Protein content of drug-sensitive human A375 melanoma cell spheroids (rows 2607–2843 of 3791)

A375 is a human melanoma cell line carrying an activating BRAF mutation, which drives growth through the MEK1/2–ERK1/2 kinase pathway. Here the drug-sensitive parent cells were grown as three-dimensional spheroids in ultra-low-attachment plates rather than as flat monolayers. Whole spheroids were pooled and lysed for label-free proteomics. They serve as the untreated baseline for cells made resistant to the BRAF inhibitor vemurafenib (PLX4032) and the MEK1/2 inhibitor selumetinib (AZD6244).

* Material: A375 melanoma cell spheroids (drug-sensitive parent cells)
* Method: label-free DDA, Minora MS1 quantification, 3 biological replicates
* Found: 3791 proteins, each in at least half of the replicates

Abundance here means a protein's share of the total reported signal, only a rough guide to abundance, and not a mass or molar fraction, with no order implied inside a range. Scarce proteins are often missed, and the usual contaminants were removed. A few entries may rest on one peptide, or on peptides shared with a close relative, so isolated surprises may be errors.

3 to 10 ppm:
Alanyl-tRNA editing protein Aarsd1 (AARSD1) [Q9BTE6]; Protein AATF (AATF) [Q9NY61]; Acyl-CoA synthetase short-chain family member 3, mitochondrial (ACSS3) [A0A0B4J1R2]; Adenosine kinase (ADK) [P55263]; Actin filament-associated protein 1-like 2 (AFAP1L2) [Q8N4X5]; Protein argonaute-2 (AGO2) [Q9UKV8]; 1-acyl-sn-glycerol-3-phosphate acyltransferase alpha (AGPAT1) [Q99943]; Agrin (AGRN) [O00468]; A-kinase anchor protein 8-like (AKAP8L) [Q9ULX6]; Apolipoprotein E (APOE) [P02649]; MICOS complex subunit (APOOL) [A0A087WUX8].
DCC-interacting protein 13-beta (APPL2) [Q8NEU8]; ADP-ribosylation factor GTPase-activating protein 3 (ARFGAP3) [Q9NP61]; E3 ubiquitin-protein ligase ARIH1 (ARIH1) [Q9Y4X5]; Armadillo repeat-containing X-linked protein 3 (ARMCX3) [Q9UH62]; Activating signal cointegrator 1 complex subunit 3 (ASCC3) [Q8N3C0]; Arginyl-tRNA--protein transferase 1 (ATE1) [O95260]; Cyclic AMP-dependent transcription factor ATF-3 (ATF3) [A0A0A0MRJ2]; Atlastin-2 (ATL2) [Q8NHH9]; V-type proton ATPase 116 kDa subunit a 2 (ATP6V0A2) [Q9Y487]; Mitochondrial chaperone BCS1 (BCS1L) [Q9Y276]; Biglycan (BGN) [P21810].
Biorientation of chromosomes in cell division protein 1-like 1 (BOD1L1) [Q8NFC6]; UPF0696 protein C11orf68 (C11orf68) [Q9H3H3]; Complement C3 (C3) [P01024]; UPF0598 protein C8orf82 (C8orf82) [H0YF29]; Cell adhesion molecule 4 (CADM4) [Q8NFZ8]; Chromobox protein homolog 1 (CBX1) [J3KS05]; Coiled-coil domain-containing protein 136 (CCDC136) [C9IYI5]; Coiled-coil domain-containing protein 178 (CCDC178) [J3KSU3]; Coiled-coil domain-containing protein 89 (CCDC89) [Q8N998]; CD70 antigen (CD70) [P32970]; Parafibromin (CDC73) [Q6P1J9].
Phosphatidate cytidylyltransferase 2 (CDS2) [O95674]; Cardiac-enriched FHL2-interacting protein (CEFIP) [Q711Q0]; Cell cycle exit and neuronal differentiation protein 1 (CEND1) [Q8N111]; Protein cholesin (CHLSN) [Q9BRJ6]; Cytosolic iron-sulfur assembly component 2A (CIAO2A) [Q9H5X1]; H(+)/Cl(-) exchange transporter 7 (CLCN7) [P51798]; Caseinolytic peptidase B protein homolog (CLPB) [A0A2R8Y602]; Clustered mitochondria protein homolog (CLUH) [A0A494C0R8]; Protein canopy homolog 3 (CNPY3) [Q9BT09]; Conserved oligomeric Golgi complex subunit 1 (COG1) [Q8WTW3]; Collagen alpha-3(IX) chain (COL9A3) [Q14050].
Cytochrome c oxidase subunit 5B, mitochondrial (COX5B) [P10606]; Cleavage and polyadenylation specificity factor subunit 3 (CPSF3) [Q9UKF6]; Cytokine receptor-like factor 3 (CRLF3) [Q8IUI8]; Cathepsin F (CTSF) [H0YD65]; CXXC motif containing zinc binding protein (CZIB) [Q9NWV4]; Probable ATP-dependent RNA helicase DDX52 (DDX52) [Q9Y2R4]; Deoxyhypusine synthase (DHPS) [A0A087WZK0]; Mitochondrial import inner membrane translocase subunit TIM14 (DNAJC19) [Q96DA6]; DnaJ homolog subfamily C member 2 (DNAJC2) [Q99543]; Dynamin-3 (DNM3) [E5RHK8]; Deoxynucleotidyltransferase terminal-interacting protein 2 (DNTTIP2) [J3KP30].
Protein DPCD (DPCD) [Q9BVM2]; Dihydropyrimidine dehydrogenase [NADP(+)] (DPYD) [Q12882]; D-aminoacyl-tRNA deacylase 1 (DTD1) [Q8TEA8]; Cytoplasmic dynein 1 light intermediate chain 2 (DYNC1LI2) [O43237]; Nondiscriminating glutamyl-tRNA synthetase EARS2, mitochondrial (EARS2) [Q5JPH6]; EH domain-containing protein 3 (EHD3) [Q9NZN3]; Translation initiation factor eIF2B subunit epsilon (EIF2B5) [Q13144]; Eukaryotic translation initiation factor 2D (EIF2D) [P41214]; Eukaryotic translation initiation factor 4E type 2 (EIF4E2) [C9JEL3]; Endoplasmic reticulum lectin 1 (ERLEC1) [Q96DZ1]; ERO1-like protein beta (ERO1B) [Q5TAE8].
FAS-associated death domain protein (FADD) [Q13158]; Oxaloacetate tautomerase FAHD2A, mitochondrial (FAHD2A) [Q96GK7]; Protein FAM50A (FAM50A) [B0S8I6]; FERM, ARHGEF and pleckstrin domain-containing protein 1 (FARP1) [C9JME2]; Fermitin family homolog 1 (FERMT1) [Q9BQL6]; Four and a half LIM domains protein 1 (FHL1) [Q5JXI8]; Peptidylprolyl isomerase (FKBP15) [A0A0A0MT60]; Fibronectin type III and SPRY domain-containing protein 1 (FSD1) [M0R366]; Protein fuzzy homolog (FUZ) [E9PK12]; N-acetylgalactosaminyltransferase 7 (GALNT7) [Q86SF2]; Glycosylated lysosomal membrane protein (GLMP) [Q8WWB7].
Guanine nucleotide-binding protein subunit alpha-11 (GNA11) [P29992]; Nucleolar GTP-binding protein 2 (GNL2) [Q13823]; Golgi integral membrane protein 4 (GOLIM4) [O00461]; Glypican-4 (GPC4) [O75487]; GrpE protein homolog 1, mitochondrial (GRPEL1) [Q9HAV7]; Maleylacetoacetate isomerase (GSTZ1) [G3V5T0]; Transcription initiation factor IIA subunit 2 (GTF2A2) [A8MYR4]; General transcription factor IIF subunit 1 (GTF2F1) [P35269]; General transcription factor 3C polypeptide 2 (GTF3C2) [Q8WUA4]; Guanylyl cyclase-activating protein 2 (GUCA1B) [Q9UMX6]; Glycogenin-1 (GYG1) [P46976].
Probable E3 ubiquitin-protein ligase HERC4 (HERC4) [Q5GLZ8]; Protein Hikeshi (HIKESHI) [Q53FT3]; HLA class II histocompatibility antigen, DQ beta 1 chain (HLA-DQB1) [P01920]; Abasic site processing protein HMCES (HMCES) [D6RAI0]; Immediate early response 3-interacting protein 1 (IER3IP1) [A0A1W2PNR9]; Protein Red (IK) [Q13123]; Integrator complex subunit 1 (INTS1) [Q8N201]; Importin-11 (IPO11) [F8WDV0]; Protein jagunal homolog 1 (JAGN1) [Q8N5M9]; Keratocan (KERA) [O60938]; Dolichyl-diphosphooligosaccharide--protein glycosyltransferase subunit KCP2 (KRTCAP2) [Q8N6L1].
L-2-hydroxyglutarate dehydrogenase, mitochondrial (L2HGDH) [C9JVN9]; LETM1 domain-containing protein 1 (LETMD1) [H0YIV5]; VIP36-like protein (LMAN2L) [Q9H0V9]; Leucine-rich repeat and calponin homology domain-containing protein 2 (LRCH2) [Q5VUJ6]; U6 snRNA-associated Sm-like protein LSm6 (LSM6) [P62312]; Lysophospholipase-like protein 1 (LYPLAL1) [Q5VWZ2]; Endoplasmic reticulum mannosyl-oligosaccharide 1,2-alpha-mannosidase (MAN1B1) [Q9UKM7]; Mitogen-activated protein kinase 3 (MAPK3) [P27361]; Calcium uniporter protein, mitochondrial (MCU) [Q8NE86]; Methyl-CpG-binding protein 2 (MECP2) [P51608]; Microfibrillar-associated protein 1 (MFAP1) [P55081].
Microfibrillar-associated protein 2 (MFAP2) [P55001]; Major facilitator superfamily domain-containing protein 1 (MFSD1) [A0A494C105]; MAX gene-associated protein (MGA) [Q8IWI9]; Microsomal glutathione S-transferase 2 (MGST2) [Q99735]; Calcium uptake protein 1, mitochondrial (MICU1) [Q9BPX6]; Corrinoid adenosyltransferase MMAB (MMAB) [Q96EY8]; MOB kinase activator 1B (MOB1B) [D6RCK3]; Mitochondrial pyruvate carrier (MPC2) [Q5R3B4]; Protein Mpv17 (MPV17) [B5MCF8]; Large ribosomal subunit protein uL3m (MRPL3) [P09001]; 39S ribosomal protein L39, mitochondrial (MRPL39) [C9JG87].
Large ribosomal subunit protein mL44 (MRPL44) [Q9H9J2]; Small ribosomal subunit protein uS11m (MRPS11) [P82912]; Small ribosomal subunit protein uS14m (MRPS14) [O60783]; 28S ribosomal protein S17, mitochondrial (MRPS17) [E9PE17]; 28S ribosomal protein S7, mitochondrial (MRPS7) [J3QKW2]; Methylsterol monooxygenase 1 (MSMO1) [Q15800]; Metastasis-associated protein MTA1 (MTA1) [E7ESY4]; Poly(A) RNA polymerase, mitochondrial (MTPAP) [Q9NVV4]; Multivesicular body subunit 12A (MVB12A) [Q96EY5]; Deubiquitinase MYSM1 (MYSM1) [Q5VVJ2]; Alpha-soluble NSF attachment protein (NAPA) [P54920].
Condensin complex subunit 2 (NCAPH) [E9PHA2]; NADH dehydrogenase [ubiquinone] 1 alpha subcomplex subunit 2 (NDUFA2) [O43678]; Negative elongation factor B (NELFB) [Q8WX92]; U3 small nucleolar RNA-associated protein NOL7 (NOL7) [Q9UMY1]; Glucocorticoid receptor (NR3C1) [D6RDA9]; 5'(3')-deoxyribonucleotidase, cytosolic type (NT5C) [J3KRC4]; Bis(5'-nucleosyl)-tetraphosphatase [asymmetrical] (NUDT2) [P50583]; Nucleoporin NUP188 (NUP188) [Q5SRE5]; Nuclear transport factor 2 (NUTF2) [P61970]; Prolyl 3-hydroxylase 3 (P3H3) [Q8IVL6]; PALM2-AKAP2 fusion protein (PALM2AKAP2) [Q9Y2D5].
Alpha-parvin (PARVA) [J3KNQ4]; PDZ and LIM domain protein 1 (PDLIM1) [O00151]; Pyridoxal-dependent decarboxylase domain-containing protein 1 (PDXDC1) [Q6P996]; Membrane-associated progesterone receptor component 1 (PGRMC1) [O00264]; PHD finger protein 6 (PHF6) [A0A0D9SGE8]; Phosphatidylinositol transfer protein alpha isoform (PITPNA) [Q00169]; Serine/threonine-protein kinase N1 (PKN1) [Q16512]; Serine/threonine-protein kinase N2 (PKN2) [Q16513]; Phospholipid phosphatase 2 (PLPP2) [O43688]; Phosphomannomutase (PMM2) [H3BV55]; DNA-directed RNA polymerase III subunit RPC1 (POLR3A) [O14802].
DNA-directed RNA polymerase, mitochondrial (POLRMT) [O00411]; Peptidyl-prolyl cis-trans isomerase E (PPIE) [Q9UNP9]; Serine/threonine-protein phosphatase 4 regulatory subunit 2 (PPP4R2) [Q9NY27]; Paired mesoderm homeobox protein 1 (PRRX1) [P54821]; Proteasome inhibitor PI31 subunit (PSMF1) [Q92530]; Prostaglandin reductase 1 (PTGR1) [Q14914]; Prostaglandin reductase 2 (PTGR2) [Q8N8N7]; Prostaglandin reductase 3 (PTGR3) [Q8N4Q0]; Tyrosine-protein phosphatase non-receptor type 23 (PTPN23) [Q9H3S7]; Pituitary tumor-transforming gene 1 protein-interacting protein (PTTG1IP) [P53801]; Periodic tryptophan protein 1 homolog (PWP1) [B4DJV5].
Transcriptional regulator QRICH1 (QRICH1) [Q2TAL8]; Ras-related protein Rab-24 (RAB24) [Q969Q5]; Ras-related protein Rab-35 (RAB35) [F5H157]; Ras-related protein Rab-5A (RAB5A) [P20339]; Double-strand-break repair protein rad21 homolog (RAD21) [O60216]; RNA binding motif protein 7, isoform CRA_c (RBM7) [J3KPD3]; RNA-binding motif, single-stranded-interacting protein 1 (RBMS1) [F6Y5H0]; RNA 3'-terminal phosphate cyclase-like protein (RCL1) [Q9Y2P8]; Replication factor C subunit 3 (RFC3) [P40938]; GTP-binding protein Rheb (RHEB) [C9J931]; Ribosomal oxygenase 2 (RIOX2) [D6RCB6].
Ribonuclease (RNASEH2A) [A0A2R8Y658]; RUN and FYVE domain-containing protein 1 (RUFY1) [Q96T51]; Selenocysteine lyase (SCLY) [Q96I15]; SEC14-like 2 (S. cerevisiae), isoform CRA_c (SEC14L2) [B3KRD8]; Protein transport protein sec16 (SEC16A) [F1T0I1]; Protein transport protein Sec24B (SEC24B) [O95487]; Plasma serine protease inhibitor (SERPINA5) [G3V2M1]; SHC-transforming protein 1 (SHC1) [P29353]; Long-chain fatty acid transport protein 1 (SLC27A1) [Q6PCB7]; Acetyl-coenzyme A transporter 1 (SLC33A1) [O00400]; Solute carrier family 35 member E1 (SLC35E1) [H7C1I0].
Solute carrier family 35 member F6 (SLC35F6) [Q8N357]; Proton-coupled amino acid transporter 1 (SLC36A1) [E7EW39]; Choline transporter-like protein 2 (SLC44A2) [Q8IWA5]; Solute carrier family 67 member A1 (SLC67A1) [Q96BI1]; Large neutral amino acids transporter small subunit 1 (SLC7A5) [Q01650]; Serine palmitoyltransferase 1 (SPTLC1) [O15269]; Signal transducer and activator of transcription 2 (STAT2) [P52630]; Syntaxin-12 (STX12) [Q86Y82]; Syntaxin-binding protein 3 (STXBP3) [O00186]; Supervillin (SVIL) [O95425]; Synaptojanin-2-binding protein (SYNJ2BP) [P57105].
Translational activator of cytochrome c oxidase 1 (TACO1) [Q9BSH4]; TBC1 domain family member 1 (TBC1D1) [H0Y8P0]; TBC1 domain family member 10B (TBC1D10B) [Q4KMP7]; TRPM8 channel-associated factor 1 (TCAF1) [Q9Y4C2]; tRNA (guanine(6)-N(2))-methyltransferase THUMP3 (THUMPD3) [Q9BV44]; Toll-like receptor 1 (TLR1) [Q15399]; Translation machinery-associated protein 7 (TMA7) [Q9Y2S6]; Transmembrane protein 222 (TMEM222) [Q8TDQ4]; Transmembrane protein 94 (TMEM94) [J3QRT7]; Target of EGR1 protein 1 (TOE1) [Q96GM8]; Torsin-1B (TOR1B) [O14657].
Translocating chain-associated membrane protein 1 (TRAM1) [Q15629]; Pachytene checkpoint protein 2 homolog (TRIP13) [Q15645]; Tuberin (TSC2) [A0A2R8YDR3]; TELO2-interacting protein 1 homolog (TTI1) [O43156]; Thymidylate synthase (TYMS) [P04818]; Ubiquitin-like modifier-activating enzyme 7 (UBA7) [P41226]; Ubiquitin conjugation factor E4 A (UBE4A) [Q14139]; Ubiquitin conjugation factor E4 B (UBE4B) [O95155]; Upstream-binding protein 1 (UBP1) [Q9NZI7]; Uridine-cytidine kinase 2 (UCK2) [A0A2R8Y653]; Ubiquinol-cytochrome c reductase complex assembly factor 1 (UQCC1) [Q9NVA1].
Cytochrome b-c1 complex subunit 10 (UQCR11) [O14957]; Ubiquitin carboxyl-terminal hydrolase 19 (USP19) [O94966]; U3 small nucleolar RNA-associated protein 15 homolog (UTP15) [Q8TED0]; U3 small nucleolar RNA-associated protein 18 homolog (UTP18) [Q9Y5J1]; U3 small nucleolar RNA-associated protein 6 homolog (UTP6) [Q9NYH9]; Protein VAC14 homolog (VAC14) [Q08AM6]; Vacuolar ATPase assembly integral membrane protein VMA21 (VMA21) [Q3ZAQ7]; Vacuolar protein sorting-associated protein 18 homolog (VPS18) [Q9P253]; Vacuolar protein-sorting-associated protein 36 (VPS36) [A0A3B3ISW7]; Vacuolar protein sorting-associated protein 4A (VPS4A) [Q9UN37]; WD repeat-containing protein 11 (WDR11) [Q9BZH6].
WD repeat-containing protein 6 (WDR6) [A0A087X295]; XK-related protein 3 (XKR3) [Q5GH77]; Zinc finger and BTB domain-containing protein 42 (ZBTB42) [B2RXF5]; AN1-type zinc finger protein 6 (ZFAND6) [H0YME2]; Zinc finger protein 574 (ZNF574) [Q6ZN55]; Cytoplasmic 60S subunit biogenesis factor ZNF622 (ZNF622) [Q969S3].